Title: Canis lupus TOM1L1 – Target of myb1 like 1 membrane trafficking protein

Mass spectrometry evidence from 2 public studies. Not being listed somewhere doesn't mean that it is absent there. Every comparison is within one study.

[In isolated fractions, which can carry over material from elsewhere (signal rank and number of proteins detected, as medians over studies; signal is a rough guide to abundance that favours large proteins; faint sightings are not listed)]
jejunum, mucus: rank 210 of 3500 (1 study)
duodenum, mucus: rank 210 of 3300 (1 study)
ileum, mucus: rank 460 of 3100 (1 study)
proximal colon, mucus: rank 600 of 3200 (1 study)
cecum, mucus: rank 610 of 2700 (1 study)
distal colon, mucus: rank 770 of 3600 (1 study)

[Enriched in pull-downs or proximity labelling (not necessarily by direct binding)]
Pals1-APEX2-EGFP with H2O2 (0 min) vs no-peroxide control, in streptavidin pull-downs of APEX2 proximity-labelled proteins from MDCK-II cells: quantified only in Pals1 0 min (n=3)